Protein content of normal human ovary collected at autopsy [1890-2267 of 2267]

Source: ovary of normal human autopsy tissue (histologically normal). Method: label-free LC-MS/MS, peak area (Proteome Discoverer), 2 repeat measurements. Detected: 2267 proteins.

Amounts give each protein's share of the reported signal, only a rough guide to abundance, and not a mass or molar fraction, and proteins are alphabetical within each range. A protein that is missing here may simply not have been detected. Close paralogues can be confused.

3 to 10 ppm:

| gene | protein |
| --- | --- |
| ACAD8 | Isobutyryl-CoA dehydrogenase, mitochondrial |
| ADRM1 | Proteasomal ubiquitin receptor ADRM1 |
| AFG2A | ATPase family gene 2 protein homolog A |
| AGK | Acylglycerol kinase, mitochondrial |
| AKT2 | RAC-beta serine/threonine-protein kinase |
| ALKAL2 | ALK and LTK ligand 2 |
| AP1M1 | AP-1 complex subunit mu-1 |
| AP1S1 | AP-1 complex subunit sigma-1A |
| AP1S2 | AP-1 complex subunit sigma-2 |
| AP3B1 | AP-3 complex subunit beta-1 |
| AP3M1 | AP-3 complex subunit mu-1 |
| APOL2 | Apolipoprotein L2 |
| APOM | Apolipoprotein M |
| ARPP19 | cAMP-regulated phosphoprotein 19 |
| ASMTL | Probable bifunctional dTTP/UTP pyrophosphatase/methyltransferase protein |
| ATL2 | Atlastin-2 |
| ATP1B3 | Sodium/potassium-transporting ATPase subunit beta-3 |
| BMP3 | Bone morphogenetic protein 3 |
| CALHM2 | Calcium homeostasis modulator protein 2 |
| CAPRIN1 | Caprin-1 |
| CARM1 | Histone-arginine methyltransferase CARM1 |
| CD34 | Hematopoietic progenitor cell antigen CD34 |
| CD99 | CD99 antigen |
| CDC42EP1 | Cdc42 effector protein 1 |
| CDH11 | Cadherin-11 |
| CFP | Properdin |
| CHKB | Choline/ethanolamine kinase |
| CHMP2A | Charged multivesicular body protein 2a |
| CHMP2B | Charged multivesicular body protein 2b |
| CISD2 | CDGSH iron-sulfur domain-containing protein 2 |
| CNOT1 | CCR4-NOT transcription complex subunit 1 |
| COMMD6 | COMM domain-containing protein 6 |
| COPS5 | COP9 signalosome complex subunit 5 |
| COPS6 | COP9 signalosome complex subunit 6 |
| COPS8 | COP9 signalosome complex subunit 8 |
| CPSF6 | Cleavage and polyadenylation specificity factor subunit 6 |
| CSNK2A1 | Casein kinase II subunit alpha |
| CSNK2A2 | Casein kinase II subunit alpha' |
| CTPS1 | CTP synthase 1 |
| CUL1 | Cullin-1 |
| CUL4A | Cullin-4A |
| CUL4B | Cullin-4B |
| CUL5 | Cullin-5 |
| CYP20A1 | Cytochrome P450 20A1 |
| DBT | Lipoamide acyltransferase component of branched-chain alpha-keto acid dehydrogenase complex, mitochondrial |
| DCUN1D1 | DCN1-like protein 1 |
| DDRGK1 | DDRGK domain-containing protein 1 |
| DFFA | DNA fragmentation factor subunit alpha |
| DHX16 | Pre-mRNA-splicing factor ATP-dependent RNA helicase DHX16 |
| DHX38 | Pre-mRNA-splicing factor ATP-dependent RNA helicase PRP16 |
| DHX8 | ATP-dependent RNA helicase DHX8 |
| DIS3 | Exosome complex exonuclease RRP44 |
| DNAJC11 | DnaJ homolog subfamily C member 11 |
| DPM1 | Dolichol-phosphate mannosyltransferase subunit 1 |
| DPYD | Dihydropyrimidine dehydrogenase [NADP(+)] |
| DRG2 | Developmentally-regulated GTP-binding protein 2 |
| DUSP23 | Dual specificity protein phosphatase 23 |
| DYNC1I2 | Cytoplasmic dynein 1 intermediate chain 2 |
| ECM1 | Extracellular matrix protein 1 |
| ECM2 | Extracellular matrix protein 2 |
| EIF2AK2 | Interferon-induced, double-stranded RNA-activated protein kinase |
| ELOB | Elongin-B |
| EMILIN2 | EMILIN-2 |
| ENSA | Alpha-endosulfine |
| EPN1 | Epsin-1 |
| ERN1 | Serine/threonine-protein kinase/endoribonuclease IRE1 |
| F11R | Junctional adhesion molecule A |
| FAM114A1 | Protein NOXP20 |
| FAM120A | Constitutive coactivator of PPAR-gamma-like protein 1 |
| FKBP8 | Peptidyl-prolyl cis-trans isomerase FKBP8 |
| FNTA | Protein farnesyltransferase/geranylgeranyltransferase type-1 subunit alpha |
| FOLR2 | Folate receptor beta |
| FRMPD1 | FERM and PDZ domain-containing protein 1 |
| FZD7 | Frizzled-7 |
| GALNT2 | Polypeptide N-acetylgalactosaminyltransferase 2 |
| GAMT | Guanidinoacetate N-methyltransferase |
| GATD1 | Glutamine amidotransferase-like class 1 domain-containing protein 1 |
| GCDH | Glutaryl-CoA dehydrogenase, mitochondrial |
| GCLC | Glutamate--cysteine ligase catalytic subunit |
| GLIPR2 | Golgi-associated plant pathogenesis-related protein 1 |
| GMPPB | Mannose-1-phosphate guanylyltransferase catalytic subunit beta |
| GMPR2 | GMP reductase 2 |
| GMPS | GMP synthase [glutamine-hydrolyzing] |
| GSPT1 | Eukaryotic peptide chain release factor GTP-binding subunit ERF3A |
| HDLBP | Vigilin |
| HNRNPLL | Heterogeneous nuclear ribonucleoprotein L-like |
| HSPBP1 | Hsp70-binding protein 1 |
| IARS1 | Isoleucine--tRNA ligase, cytoplasmic |
| IGFBP2 | Insulin-like growth factor-binding protein 2 |
| IGHV2-26 | Immunoglobulin heavy variable 2-26 |
| IL1RAP | Interleukin-1 receptor accessory protein |
| IPO7 | Importin-7 |
| IST1 | IST1 homolog |
| ITGA3 | Integrin alpha-3 |
| ITPA | Inosine triphosphate pyrophosphatase |
| KDM1A | Lysine-specific histone demethylase 1A |
| LANCL2 | LanC-like protein 2 |
| LARP1 | La-related protein 1 |
| LARP1B | La-related protein 1B |
| LMAN1 | Protein ERGIC-53 |
| LRRC1 | Leucine-rich repeat-containing protein 1 |
| LRRC47 | Leucine-rich repeat-containing protein 47 |
| LZIC | Protein LZIC |
| LZTFL1 | Leucine zipper transcription factor-like protein 1 |
| MBLAC2 | Acyl-coenzyme A thioesterase MBLAC2 |
| MBNL1 | Muscleblind-like protein 1 |
| ME2 | NAD-dependent malic enzyme, mitochondrial |
| MESD | LRP chaperone MESD |
| MGAT1 | Alpha-1,3-mannosyl-glycoprotein 2-beta-N-acetylglucosaminyltransferase |
| MMAB | Corrinoid adenosyltransferase MMAB |
| MOB4 | MOB-like protein phocein |
| MOV10 | Helicase MOV-10 |
| MSH6 | DNA mismatch repair protein Msh6 |
| MSRA | Mitochondrial peptide methionine sulfoxide reductase |
| MST1 | Hepatocyte growth factor-like protein |
| MTA2 | Metastasis-associated protein MTA2 |
| MTCH1 | Mitochondrial carrier homolog 1 |
| MTR | Methionine synthase |
| MTREX | Exosome RNA helicase MTR4 |
| MYOF | Myoferlin |
| NAGA | Alpha-N-acetylgalactosaminidase |
| NAGLU | Alpha-N-acetylglucosaminidase |
| NCOR1 | Nuclear receptor corepressor 1 |
| NFATC2 | Nuclear factor of activated T-cells, cytoplasmic 2 |
| NFIA | Nuclear factor 1 A-type |
| NFIB | Nuclear factor 1 B-type |
| NFIC | Nuclear factor 1 C-type |
| NFYC | Nuclear transcription factor Y subunit gamma |
| NHLRC2 | NHL repeat-containing protein 2 |
| NHP2 | H/ACA ribonucleoprotein complex subunit 2 |
| NSUN2 | RNA cytosine C(5)-methyltransferase NSUN2 |
| NUDT11 | Diphosphoinositol polyphosphate phosphohydrolase 3-beta |
| NUP160 | Nuclear pore complex protein Nup160 |
| NUP210L | Nuclear pore membrane glycoprotein 210-like |
| OGA | Protein O-GlcNAcase |
| OSBPL1A | Oxysterol-binding protein-related protein 1 |
| PANK4 | 4'-phosphopantetheine phosphatase |
| PBDC1 | Protein PBDC1 |
| PDIA5 | Protein disulfide-isomerase A5 |
| PDK3 | [Pyruvate dehydrogenase (acetyl-transferring)] kinase isozyme 3, mitochondrial |
| PFDN5 | Prefoldin subunit 5 |
| PHF5A | PHD finger-like domain-containing protein 5A |
| PI15 | Peptidase inhibitor 15 |
| PIGT | GPI-anchor transamidase component PIGT |
| PLAA | Phospholipase A-2-activating protein |
| PLCG1 | 1-phosphatidylinositol 4,5-bisphosphate phosphodiesterase gamma-1 |
| PLPP3 | Phospholipid phosphatase 3 |
| PLSCR4 | Phospholipid scramblase 4 |
| PLXDC2 | Plexin domain-containing protein 2 |
| PNN | Pinin |
| PPCS | Phosphopantothenate--cysteine ligase |
| PPIH | Peptidyl-prolyl cis-trans isomerase H |
| PPME1 | Protein phosphatase methylesterase 1 |
| PPP1R12A | Protein phosphatase 1 regulatory subunit 12A |
| PSMG1 | Proteasome assembly chaperone 1 |
| PTPRD | Receptor-type tyrosine-protein phosphatase delta |
| PTPRF | Receptor-type tyrosine-protein phosphatase F |
| PTPRS | Receptor-type tyrosine-protein phosphatase S |
| QARS1 | Glutamine--tRNA ligase |
| RAD21 | Double-strand-break repair protein rad21 homolog |
| RANBP2 | E3 SUMO-protein ligase RanBP2 |
| RANGAP1 | Ran GTPase-activating protein 1 |
| RBBP9 | Serine hydrolase RBBP9 |
| RBM14 | RNA-binding protein 14 |
| RBMY1C | RNA-binding motif protein, Y chromosome, family 1 member C |
| RELA | Transcription factor p65 |
| RGN | Regucalcin |
| RHEB | GTP-binding protein Rheb |
| RP2 | Protein XRP2 |
| RPF2 | Ribosome production factor 2 homolog |
| RRM2B | Ribonucleoside-diphosphate reductase subunit M2 B |
| RTCA | RNA 3'-terminal phosphate cyclase |
| S100A16 | Protein S100-A16 |
| SCRIB | Protein scribble homolog |
| SEC23A | Protein transport protein Sec23A |
| SEC24B | Protein transport protein Sec24B |
| SEC63 | Translocation protein SEC63 homolog |
| SELENOF | Selenoprotein F |
| SELENOM | Selenoprotein M |
| SF1 | Splicing factor 1 |
| SF3B1 | Splicing factor 3B subunit 1 |
| SF3B6 | Splicing factor 3B subunit 6 |
| SLC27A1 | Long-chain fatty acid transport protein 1 |
| SLC29A1 | Equilibrative nucleoside transporter 1 |
| SLK | STE20-like serine/threonine-protein kinase |
| SMARCA1 | SWI/SNF-related matrix-associated actin-dependent regulator of chromatin subfamily A member 1 |
| SMARCC1 | SWI/SNF complex subunit SMARCC1 |
| SMARCC2 | SWI/SNF complex subunit SMARCC2 |
| SMYD5 | Protein-lysine N-trimethyltransferase SMYD5 |
| SNAP23 | Synaptosomal-associated protein 23 |
| SOS1 | Son of sevenless homolog 1 |
| SPATA20 | Spermatogenesis-associated protein 20 |
| SPCS2 | Signal peptidase complex subunit 2 |
| SRPRB | Signal recognition particle receptor subunit beta |
| SRSF10 | Serine/arginine-rich splicing factor 10 |
| SRSF11 | Serine/arginine-rich splicing factor 11 |
| SSC5D | Soluble scavenger receptor cysteine-rich domain-containing protein SSC5D |
| STAB1 | Stabilin-1 |
| STAG1 | Cohesin subunit SA-1 |
| STAG2 | Cohesin subunit SA-2 |
| STK26 | Serine/threonine-protein kinase 26 |
| TAB1 | TGF-beta-activated kinase 1 and MAP3K7-binding protein 1 |
| TARS1 | Threonine--tRNA ligase 1, cytoplasmic |
| TBC1D13 | TBC1 domain family member 13 |
| TBC1D2B | TBC1 domain family member 2B |
| TBL2 | Transducin beta-like protein 2 |
| TCEAL2 | Transcription elongation factor A protein-like 2 |
| TH | Tyrosine 3-monooxygenase |
| THRAP3 | Thyroid hormone receptor-associated protein 3 |
| THUMPD1 | THUMP domain-containing protein 1 |
| TIMM44 | Mitochondrial import inner membrane translocase subunit TIM44 |
| TJP1 | Tight junction protein 1 |
| TMED1 | Transmembrane emp24 domain-containing protein 1 |
| TMED4 | Transmembrane emp24 domain-containing protein 4 |
| TMEM120A | Transmembrane protein 120A |
| TOMM22 | Mitochondrial import receptor subunit TOM22 homolog |
| TRAM1 | Translocating chain-associated membrane protein 1 |
| TRIP6 | Thyroid receptor-interacting protein 6 |
| TRPC4 | Short transient receptor potential channel 4 |
| UBE2I | SUMO-conjugating enzyme UBC9 |
| UBE2O | (E3-independent) E2 ubiquitin-conjugating enzyme |
| UBE4A | Ubiquitin conjugation factor E4 A |
| UBLCP1 | Ubiquitin-like domain-containing CTD phosphatase 1 |
| UBXN1 | UBX domain-containing protein 1 |
| UBXN7 | UBX domain-containing protein 7 |
| UCHL5 | Ubiquitin carboxyl-terminal hydrolase isozyme L5 |
| UNC13C | Protein unc-13 homolog C |
| UQCC1 | Ubiquinol-cytochrome c reductase complex assembly factor 1 |
| USP39 | Ubiquitin carboxyl-terminal hydrolase 39 |
| USP9X | Ubiquitin carboxyl-terminal hydrolase 9X |
| VAC14 | Protein VAC14 homolog |
| VKORC1L1 | Vitamin K epoxide reductase complex subunit 1-like protein 1 |
| VPS13C | Intermembrane lipid transfer protein VPS13C |
| VPS26C | Vacuolar protein sorting-associated protein 26C |
| VPS35L | VPS35 endosomal protein-sorting factor-like |
| VPS45 | Vacuolar protein sorting-associated protein 45 |
| VTA1 | Vacuolar protein sorting-associated protein VTA1 homolog |
| WASF3 | Actin-binding protein WASF3 |
| WDFY1 | WD repeat and FYVE domain-containing protein 1 |
| WDR91 | WD repeat-containing protein 91 |
| ZC3HC1 | Zinc finger C3HC-type protein 1 |

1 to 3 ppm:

| gene | protein |
| --- | --- |
| ADI1 | Acireductone dioxygenase |
| ADSS2 | Adenylosuccinate synthetase isozyme 2 |
| ANTXR1 | Anthrax toxin receptor 1 |
| ARMH3 | Armadillo-like helical domain-containing protein 3 |
| ATP5MJ | ATP synthase F(0) complex subunit j, mitochondrial |
| ATXN10 | Ataxin-10 |
| BAZ1B | Tyrosine-protein kinase BAZ1B |
| CAMK1D | Calcium/calmodulin-dependent protein kinase type 1D |
| CARS1 | Cysteine--tRNA ligase, cytoplasmic |
| CAV2 | Caveolin-2 |
| CELF2 | CUGBP Elav-like family member 2 |
| CENATAC | Centrosomal AT-AC splicing factor |
| CHMP3 | Charged multivesicular body protein 3 |
| CLIC2 | Chloride intracellular channel protein 2 |
| COBLL1 | Cordon-bleu protein-like 1 |
| COMMD9 | COMM domain-containing protein 9 |
| CORO2B | Coronin-2B |
| CTBP2 | C-terminal-binding protein 2 |
| CTNNAL1 | Alpha-catulin |
| CTNNBL1 | Beta-catenin-like protein 1 |
| CTSF | Cathepsin F |
| CUL2 | Cullin-2 |
| DDX18 | ATP-dependent RNA helicase DDX18 |
| DDX42 | ATP-dependent RNA helicase DDX42 |
| DDX46 | Probable ATP-dependent RNA helicase DDX46 |
| DENND10 | DENN domain-containing protein 10 |
| DRAP1 | Dr1-associated corepressor |
| DRG1 | Developmentally-regulated GTP-binding protein 1 |
| ECPAS | Proteasome adapter and scaffold protein ECM29 |
| EFR3A | Protein EFR3 homolog A |
| EIF4B | Eukaryotic translation initiation factor 4B |
| ELAPOR1 | Endosome/lysosome-associated apoptosis and autophagy regulator 1 |
| ENY2 | Transcription and mRNA export factor ENY2 |
| EPS15 | Epidermal growth factor receptor substrate 15 |
| EPS8 | Epidermal growth factor receptor kinase substrate 8 |
| EXOC2 | Exocyst complex component 2 |
| EXOC4 | Exocyst complex component 4 |
| EXOC7 | Exocyst complex component 7 |
| FAM184B | Protein FAM184B |
| FAM98A | Protein FAM98A |
| FBXL20 | F-box/LRR-repeat protein 20 |
| FBXO3 | F-box only protein 3 |
| FECH | Ferrochelatase, mitochondrial |
| FTO | Alpha-ketoglutarate-dependent dioxygenase FTO |
| GCK | Hexokinase-4 |
| GOSR2 | Golgi SNAP receptor complex member 2 |
| GTPBP1 | GTP-binding protein 1 |
| HK3 | Hexokinase-3 |
| HM13 | Signal peptide peptidase |
| IGF2BP2 | Insulin-like growth factor 2 mRNA-binding protein 2 |
| IGF2BP3 | Insulin-like growth factor 2 mRNA-binding protein 3 |
| IPO11 | Importin-11 |
| IPO4 | Importin-4 |
| IPO8 | Importin-8 |
| JAGN1 | Protein jagunal homolog 1 |
| JAM2 | Junctional adhesion molecule B |
| LBR | Delta(14)-sterol reductase LBR |
| LCMT1 | Leucine carboxyl methyltransferase 1 |
| LRRFIP1 | Leucine-rich repeat flightless-interacting protein 1 |
| LSM1 | U6 snRNA-associated Sm-like protein LSm1 |
| MAGED2 | Melanoma-associated antigen D2 |
| MAP4K4 | Mitogen-activated protein kinase kinase kinase kinase 4 |
| METAP2 | Methionine aminopeptidase 2 |
| MGMT | Methylated-DNA--protein-cysteine methyltransferase |
| MINK1 | Misshapen-like kinase 1 |
| MPG | DNA-3-methyladenine glycosylase |
| MRPL19 | Large ribosomal subunit protein bL19m |
| MZT2B | Mitotic-spindle organizing protein 2B |
| NARS2 | Asparaginyl-tRNA synthetase |
| NCBP1 | Nuclear cap-binding protein subunit 1 |
| NCK1 | SH2/SH3 adapter protein NCK1 |
| NCK2 | Cytoplasmic protein NCK2 |
| NEK7 | Serine/threonine-protein kinase Nek7 |
| NOMO1 | BOS complex subunit NOMO1 |
| NOMO2 | BOS complex subunit NOMO2 |
| NUBP2 | Cytosolic Fe-S cluster assembly factor NUBP2 |
| NUDT16 | U8 snoRNA-decapping enzyme |
| NUP205 | Nuclear pore complex protein Nup205 |
| PALS2 | Protein PALS2 |
| PDK2 | [Pyruvate dehydrogenase (acetyl-transferring)] kinase isozyme 2, mitochondrial |
| PIN4 | Peptidyl-prolyl cis-trans isomerase NIMA-interacting 4 |
| PKP4 | Plakophilin-4 |
| PLCB3 | 1-phosphatidylinositol 4,5-bisphosphate phosphodiesterase beta-3 |
| PLXNC1 | Plexin-C1 |
| PLXND1 | Plexin-D1 |
| POFUT2 | GDP-fucose protein O-fucosyltransferase 2 |
| PPM1F | Protein phosphatase 1F |
| PPP1R8 | Nuclear inhibitor of protein phosphatase 1 |
| PRPF6 | Pre-mRNA-processing factor 6 |
| PSMD10 | 26S proteasome non-ATPase regulatory subunit 10 |
| PTGR3 | Prostaglandin reductase 3 |
| PTK2 | Focal adhesion kinase 1 |
| QNG1 | Queuosine 5'-phosphate N-glycosylase/hydrolase |
| RANBP3 | Ran-binding protein 3 |
| RASA1 | Ras GTPase-activating protein 1 |
| RAVER1 | Ribonucleoprotein PTB-binding 1 |
| RBM12 | RNA-binding protein 12 |
| RETREG3 | Reticulophagy regulator 3 |
| RIC8A | Chaperone Ric-8A |
| SDR39U1 | Epimerase family protein SDR39U1 |
| SRRM2 | Serine/arginine repetitive matrix protein 2 |
| STAT5A | Signal transducer and activator of transcription 5A |
| STAT5B | Signal transducer and activator of transcription 5B |
| STK10 | Serine/threonine-protein kinase 10 |
| TBC1D5 | TBC1 domain family member 5 |
| TBC1D9B | TBC1 domain family member 9B |
| TBL3 | Transducin beta-like protein 3 |
| TCIRG1 | V-type proton ATPase 116 kDa subunit a 3 |
| TMED5 | Transmembrane emp24 domain-containing protein 5 |
| TMEM167A | Protein kish-A |
| TNIK | TRAF2 and NCK-interacting protein kinase |
| TRIOBP | TRIO and F-actin-binding protein |
| TUBGCP3 | Gamma-tubulin complex component 3 |
| UAP1 | UDP-N-acetylhexosamine pyrophosphorylase |
| USP47 | Ubiquitin carboxyl-terminal hydrolase 47 |
| VPS25 | Vacuolar protein-sorting-associated protein 25 |
| VPS33A | Vacuolar protein sorting-associated protein 33A |
| VPS4A | Vacuolar protein sorting-associated protein 4A |
| VPS4B | Vacuolar protein sorting-associated protein 4B |
| VWA8 | von Willebrand factor A domain-containing protein 8 |
| WDR82 | WD repeat-containing protein 82 |
| XPC | DNA repair protein complementing XP-C cells |
| ZBTB20 | Zinc finger and BTB domain-containing protein 20 |
| ZFPL1 | Zinc finger protein-like 1 |

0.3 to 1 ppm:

| gene name | protein name |
| --- | --- |
| ADAM2 | Disintegrin and metalloproteinase domain-containing protein 2 |
| AKT1 | RAC-alpha serine/threonine-protein kinase |
| ATG2B | Autophagy-related protein 2 homolog B |
| FNBP1 | Formin-binding protein 1 |
| FZD1 | Frizzled-1 |
| GOLPH3 | Golgi phosphoprotein 3 |
| GRWD1 | Glutamate-rich WD repeat-containing protein 1 |
| LPCAT2 | Lysophosphatidylcholine acyltransferase 2 |
| RABGAP1L | Rab GTPase-activating protein 1-like |
| SKIC2 | Superkiller complex protein 2 |
| U2SURP | U2 snRNP-associated SURP motif-containing protein |
| UBE2Z | Ubiquitin-conjugating enzyme E2 Z |
| ZRANB2 | Zinc finger Ran-binding domain-containing protein 2 |